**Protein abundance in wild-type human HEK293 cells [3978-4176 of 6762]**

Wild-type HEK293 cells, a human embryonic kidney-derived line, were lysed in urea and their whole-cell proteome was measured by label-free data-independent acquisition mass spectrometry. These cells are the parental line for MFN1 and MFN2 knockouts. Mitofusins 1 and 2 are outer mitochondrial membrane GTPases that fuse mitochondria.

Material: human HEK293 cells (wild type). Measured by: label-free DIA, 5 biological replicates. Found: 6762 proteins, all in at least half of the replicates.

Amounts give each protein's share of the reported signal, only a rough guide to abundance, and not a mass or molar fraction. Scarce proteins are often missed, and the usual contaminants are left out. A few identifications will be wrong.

3978. THYN1 – Thymocyte nuclear protein 1 — 30 ppm
3979. PTPN2 – Tyrosine-protein phosphatase non-receptor type 2 — 30 ppm
3980. MIS12 – Protein MIS12 homolog — 30 ppm
3981. GOLGA5 – Golgin subfamily A member 5 — 30 ppm
3982. GAN – Gigaxonin — 30 ppm
3983. ATP6V1C1 – V-type proton ATPase subunit C 1 — 30 ppm
3984. KBTBD6 – Kelch repeat and BTB domain-containing protein 6 — 30 ppm
3985. OBSL1 – Obscurin-like protein 1 — 30 ppm
3986. AEBP2 – Zinc finger protein AEBP2 — 29 ppm
3987. PIEZO1 – Piezo-type mechanosensitive ion channel component 1 — 29 ppm
3988. NTHL1 – Endonuclease III-like protein 1 — 29 ppm
3989. TARBP1 – tRNA (guanosine(18)-2'-O)-methyltransferase TARBP1 — 29 ppm
3990. TDP2 – Tyrosyl-DNA phosphodiesterase 2 — 29 ppm
3991. NAA16 – N-alpha-acetyltransferase 16, NatA auxiliary subunit — 29 ppm
3992. GGT7 – Glutathione hydrolase 7 — 29 ppm
3993. DHX34 – Probable ATP-dependent RNA helicase DHX34 — 29 ppm
3994. RPS27L – Ribosomal protein eS27-like — 29 ppm
3995. MRS2 – Magnesium transporter MRS2 homolog, mitochondrial — 29 ppm
3996. TRAPPC1 – Trafficking protein particle complex subunit 1 — 29 ppm
3997. MRPL34 – Large ribosomal subunit protein bL34m — 29 ppm
3998. GTSE1 – G2 and S phase-expressed protein 1 — 29 ppm
3999. CENPB – Major centromere autoantigen B — 29 ppm
4000. PHKG2 – Phosphorylase b kinase gamma catalytic chain, liver/testis isoform — 29 ppm
4001. NME7 – Nucleoside diphosphate kinase homolog 7 — 29 ppm
4002. MGAT2 – Alpha-1,6-mannosyl-glycoprotein 2-beta-N-acetylglucosaminyltransferase — 29 ppm
4003. FKBP11 – Peptidyl-prolyl cis-trans isomerase FKBP11 — 29 ppm
4004. NGLY1 – Peptide-N(4)-(N-acetyl-beta-glucosaminyl)asparagine amidase — 29 ppm
4005. ATG7 – Ubiquitin-like modifier-activating enzyme ATG7 — 29 ppm
4006. NFYB – Nuclear transcription factor Y subunit beta — 29 ppm
4007. GTF2H2 – General transcription factor IIH subunit 2 — 29 ppm
4008. ZFP91 – E3 ubiquitin-protein ligase ZFP91 — 29 ppm
4009. YOD1 – Ubiquitin thioesterase OTU1 — 29 ppm
4010. INTS9 – Integrator complex subunit 9 — 29 ppm
4011. FPGT – Fucose-1-phosphate guanylyltransferase — 29 ppm
4012. LRRC8C – Volume-regulated anion channel subunit LRRC8C — 29 ppm
4013. NSMCE1 – Non-structural maintenance of chromosomes element 1 homolog — 29 ppm
4014. DLGAP5 – Disks large-associated protein 5 — 29 ppm
4015. TOLLIP – Toll-interacting protein — 29 ppm
4016. PARD6B – Partitioning defective 6 homolog beta — 29 ppm
4017. RAD18 – E3 ubiquitin-protein ligase RAD18 — 29 ppm
4018. CCS – Copper chaperone for superoxide dismutase — 29 ppm
4019. ACBD7 – Acyl-CoA-binding domain-containing protein 7 — 29 ppm
4020. TEX30 – Testis-expressed protein 30 — 29 ppm
4021. SSBP3 – Single-stranded DNA-binding protein 3 — 29 ppm
4022. PIGK – GPI-anchor transamidase — 29 ppm
4023. PPP1R11 – E3 ubiquitin-protein ligase PPP1R11 — 29 ppm
4024. ERCC6L – DNA excision repair protein ERCC-6-like — 29 ppm
4025. PINX1 – PIN2/TERF1-interacting telomerase inhibitor 1 — 29 ppm
4026. CCDC12 – Coiled-coil domain-containing protein 12 — 29 ppm
4027. PRRC2B – Protein PRRC2B — 29 ppm
4028. TRIM56 – E3 ubiquitin-protein ligase TRIM56 — 29 ppm
4029. PTPN23 – Tyrosine-protein phosphatase non-receptor type 23 — 29 ppm
4030. SNX17 – Sorting nexin-17 — 29 ppm
4031. CCNB2 – G2/mitotic-specific cyclin-B2 — 29 ppm
4032. POFUT2 – GDP-fucose protein O-fucosyltransferase 2 — 29 ppm
4033. RBM15B – Putative RNA-binding protein 15B — 29 ppm
4034. SATB1 – DNA-binding protein SATB1 — 29 ppm
4035. MZT2A – Mitotic-spindle organizing protein 2A — 29 ppm
4036. NCK2 – Cytoplasmic protein NCK2 — 29 ppm
4037. RAB34 – Ras-related protein Rab-34 — 29 ppm
4038. POLR3B – DNA-directed RNA polymerase III subunit RPC2 — 29 ppm
4039. AP1S1 – AP-1 complex subunit sigma-1A — 29 ppm
4040. EEFSEC – Selenocysteine-specific elongation factor — 29 ppm
4041. SNCA – Alpha-synuclein — 29 ppm
4042. TKFC – Triokinase/FMN cyclase — 29 ppm
4043. CTSL – Procathepsin L — 29 ppm
4044. DCAF8 – DDB1- and CUL4-associated factor 8 — 29 ppm
4045. SMC5 – Structural maintenance of chromosomes protein 5 — 29 ppm
4046. TAP1 – Antigen peptide transporter 1 — 29 ppm
4047. METTL13 – eEF1A lysine and N-terminal methyltransferase — 29 ppm
4048. TATDN1 – Deoxyribonuclease TATDN1 — 29 ppm
4049. GPR89A/GPR89B – Golgi pH regulator A — 29 ppm
4050. RPP40 – Ribonuclease P protein subunit p40 — 29 ppm
4051. WASHC5 – WASH complex subunit 5 — 29 ppm
4052. ISCA1 – Iron-sulfur cluster assembly 1 homolog, mitochondrial — 29 ppm
4053. CDCA5 – Sororin — 29 ppm
4054. CD46 – Membrane cofactor protein — 29 ppm
4055. TRIAP1 – TP53-regulated inhibitor of apoptosis 1 — 29 ppm
4056. DCAF11 – DDB1- and CUL4-associated factor 11 — 29 ppm
4057. CCDC9 – Coiled-coil domain-containing protein 9 — 29 ppm
4058. GNAO1 – Guanine nucleotide-binding protein G(o) subunit alpha — 29 ppm
4059. VPS16 – Vacuolar protein sorting-associated protein 16 homolog — 29 ppm
4060. TCF25 – Ribosome quality control complex subunit TCF25 — 29 ppm
4061. CEP41 – Centrosomal protein of 41 kDa — 29 ppm
4062. FTSJ1 – tRNA (cytidine(32)/guanosine(34)-2'-O)-methyltransferase — 29 ppm
4063. WDR76 – WD repeat-containing protein 76 — 29 ppm
4064. C5orf22 – UPF0489 protein C5orf22 — 29 ppm
4065. PDCD2 – Programmed cell death protein 2 — 29 ppm
4066. ADAM15 – Disintegrin and metalloproteinase domain-containing protein 15 — 28 ppm
4067. RPUSD2 – Pseudouridylate synthase RPUSD2 — 28 ppm
4068. EXOC5 – Exocyst complex component 5 — 28 ppm
4069. NUBP2 – Cytosolic Fe-S cluster assembly factor NUBP2 — 28 ppm
4070. CEBPB – CCAAT/enhancer-binding protein beta — 28 ppm
4071. TBC1D10B – TBC1 domain family member 10B — 28 ppm
4072. TP53RK – EKC/KEOPS complex subunit TP53RK — 28 ppm
4073. NEK7 – Serine/threonine-protein kinase Nek7 — 28 ppm
4074. PKMYT1 – Membrane-associated tyrosine- and threonine-specific cdc2-inhibitory kinase — 28 ppm
4075. TXNDC9 – Thioredoxin domain-containing protein 9 — 28 ppm
4076. SLC19A1 – Reduced folate transporter — 28 ppm
4077. KATNA1 – Katanin p60 ATPase-containing subunit A1 — 28 ppm
4078. OSTF1 – Osteoclast-stimulating factor 1 — 28 ppm
4079. SMYD5 – Protein-lysine N-trimethyltransferase SMYD5 — 28 ppm
4080. RSF1 – Remodeling and spacing factor 1 — 28 ppm
4081. RNASET2 – Ribonuclease T2 — 28 ppm
4082. PRR3 – Proline-rich protein 3 — 28 ppm, seen in 3 of 5
4083. CDC20 – Cell division cycle protein 20 homolog — 28 ppm
4084. DENND6A – Protein DENND6A — 28 ppm
4085. GLB1L2 – Beta-galactosidase-1-like protein 2 — 28 ppm
4086. FADD – FAS-associated death domain protein — 28 ppm
4087. IKBKB – Inhibitor of nuclear factor kappa-B kinase subunit beta — 28 ppm
4088. PHKA1 – Phosphorylase b kinase regulatory subunit alpha, skeletal muscle isoform — 28 ppm
4089. TNKS1BP1 – 182 kDa tankyrase-1-binding protein — 28 ppm
4090. ERO1B – ERO1-like protein beta — 28 ppm
4091. CRCP – DNA-directed RNA polymerase III subunit RPC9 — 28 ppm
4092. ARMT1 – Damage-control phosphatase ARMT1 — 28 ppm
4093. USP19 – Ubiquitin carboxyl-terminal hydrolase 19 — 28 ppm
4094. CAMLG – Guided entry of tail-anchored proteins factor CAMLG — 28 ppm
4095. GSE1 – Genetic suppressor element 1 — 28 ppm
4096. PAPSS2 – Bifunctional 3'-phosphoadenosine 5'-phosphosulfate synthase 2 — 28 ppm
4097. POLR3K – DNA-directed RNA polymerase III subunit RPC10 — 28 ppm
4098. ZWINT – Outer kinetochore KNL1 complex subunit ZWINT — 28 ppm
4099. P3H4 – Endoplasmic reticulum protein SC65 — 28 ppm
4100. PIK3R4 – Phosphoinositide 3-kinase regulatory subunit 4 — 28 ppm
4101. LENG1 – Leukocyte receptor cluster member 1 — 28 ppm
4102. BIRC5 – Baculoviral IAP repeat-containing protein 5 — 28 ppm
4103. PPP4R1 – Serine/threonine-protein phosphatase 4 regulatory subunit 1 — 28 ppm
4104. CHEK1 – Serine/threonine-protein kinase Chk1 — 28 ppm
4105. DESI1 – Desumoylating isopeptidase 1 — 28 ppm
4106. UBA5 – Ubiquitin-like modifier-activating enzyme 5 — 28 ppm
4107. ANKRD28 – Serine/threonine-protein phosphatase 6 regulatory ankyrin repeat subunit A — 28 ppm
4108. CADPS2 – Calcium-dependent secretion activator 2 — 28 ppm, seen in 4 of 5
4109. RCOR3 – REST corepressor 3 — 28 ppm
4110. SPNS1 – Protein spinster homolog 1 — 28 ppm
4111. AGPAT2 – 1-acyl-sn-glycerol-3-phosphate acyltransferase beta — 28 ppm
4112. DNAJC1 – DnaJ homolog subfamily C member 1 — 28 ppm
4113. MOCS3 – Adenylyltransferase and sulfurtransferase MOCS3 — 28 ppm
4114. GPAT3 – Glycerol-3-phosphate acyltransferase 3 — 28 ppm
4115. IFIT5 – Interferon-induced protein with tetratricopeptide repeats 5 — 28 ppm
4116. CCDC88A – Girdin — 28 ppm
4117. JPH1 – Junctophilin-1 — 28 ppm
4118. ADAT3 – Probable inactive tRNA-specific adenosine deaminase-like protein 3 — 28 ppm
4119. CLPTM1L – Lipid scramblase CLPTM1L — 28 ppm
4120. TRMT61B – tRNA (adenine(58)-N(1))-methyltransferase, mitochondrial — 28 ppm
4121. HIP1R – Huntingtin-interacting protein 1-related protein — 28 ppm
4122. DYNC2H1 – Cytoplasmic dynein 2 heavy chain 1 — 28 ppm
4123. EPHA7 – Ephrin type-A receptor 7 — 28 ppm
4124. RAI1 – Retinoic acid-induced protein 1 — 28 ppm
4125. FNBP1 – Formin-binding protein 1 — 28 ppm
4126. BEND3 – BEN domain-containing protein 3 — 28 ppm
4127. CHM – Rab proteins geranylgeranyltransferase component A 1 — 28 ppm
4128. CHPT1 – Cholinephosphotransferase 1 — 28 ppm
4129. ARFGEF1 – Brefeldin A-inhibited guanine nucleotide-exchange protein 1 — 28 ppm
4130. GTF2B – Transcription initiation factor IIB — 28 ppm
4131. FRA10AC1 – Protein FRA10AC1 — 28 ppm
4132. INTS4 – Integrator complex subunit 4 — 28 ppm
4133. SRA1 – Steroid receptor RNA activator 1 — 28 ppm
4134. SLC33A1 – Acetyl-coenzyme A transporter 1 — 28 ppm
4135. NUSAP1 – Nucleolar and spindle-associated protein 1 — 27 ppm
4136. FBXW11 – F-box/WD repeat-containing protein 11 — 27 ppm
4137. MARS2 – Methionine--tRNA ligase, mitochondrial — 27 ppm
4138. ZBTB7A – Zinc finger and BTB domain-containing protein 7A — 27 ppm
4139. KIF18B – Kinesin-like protein KIF18B — 27 ppm
4140. UBE2Q1 – Ubiquitin-conjugating enzyme E2 Q1 — 27 ppm
4141. HSCB – Iron-sulfur cluster co-chaperone protein HscB — 27 ppm
4142. KXD1 – KxDL motif-containing protein 1 — 27 ppm
4143. MKLN1 – Muskelin — 27 ppm
4144. TRNAU1AP – tRNA selenocysteine 1-associated protein 1 — 27 ppm
4145. MTRR – Methionine synthase reductase — 27 ppm
4146. SNF8 – Vacuolar-sorting protein SNF8 — 27 ppm
4147. EML1 – Echinoderm microtubule-associated protein-like 1 — 27 ppm
4148. HAUS1 – HAUS augmin-like complex subunit 1 — 27 ppm
4149. GCHFR – GTP cyclohydrolase 1 feedback regulatory protein — 27 ppm
4150. USP8 – Ubiquitin carboxyl-terminal hydrolase 8 — 27 ppm
4151. CRLF3 – Cytokine receptor-like factor 3 — 27 ppm
4152. GNE – Bifunctional UDP-N-acetylglucosamine 2-epimerase/N-acetylmannosamine kinase — 27 ppm
4153. INPPL1 – Phosphatidylinositol 3,4,5-trisphosphate 5-phosphatase 2 — 27 ppm
4154. POLR2J – DNA-directed RNA polymerase II subunit RPB11-a — 27 ppm
4155. SYF2 – Pre-mRNA-splicing factor SYF2 — 27 ppm
4156. DDX28 – Probable ATP-dependent RNA helicase DDX28 — 27 ppm
4157. SLAIN1 – SLAIN motif-containing protein 1 — 27 ppm
4158. POM121 – Nuclear envelope pore membrane protein POM 121 — 27 ppm
4159. MLST8 – Target of rapamycin complex subunit LST8 — 27 ppm
4160. SLC37A4 – Glucose-6-phosphate exchanger SLC37A4 — 27 ppm
4161. POGLUT1 – Protein O-glucosyltransferase 1 — 27 ppm
4162. YIPF3 – Protein YIPF3 — 27 ppm
4163. RSRC2 – Arginine/serine-rich coiled-coil protein 2 — 27 ppm
4164. GPX8 – Probable glutathione peroxidase 8 — 27 ppm
4165. TUBB4A – Tubulin beta-4A chain — 27 ppm
4166. TOP3B – DNA topoisomerase 3-beta-1 — 27 ppm
4167. PSTPIP2 – Proline-serine-threonine phosphatase-interacting protein 2 — 27 ppm
4168. PCNT – Pericentrin — 27 ppm
4169. INTS7 – Integrator complex subunit 7 — 27 ppm
4170. RFK – Riboflavin kinase — 27 ppm
4171. ASCC1 – Activating signal cointegrator 1 complex subunit 1 — 27 ppm
4172. TFAP2A – Transcription factor AP-2-alpha — 27 ppm
4173. ALG9 – Alpha-1,2-mannosyltransferase ALG9 — 27 ppm
4174. AAK1 – AP2-associated protein kinase 1 — 27 ppm
4175. GATA6 – Transcription factor GATA-6 — 27 ppm
4176. STK10 – Serine/threonine-protein kinase 10 — 27 ppm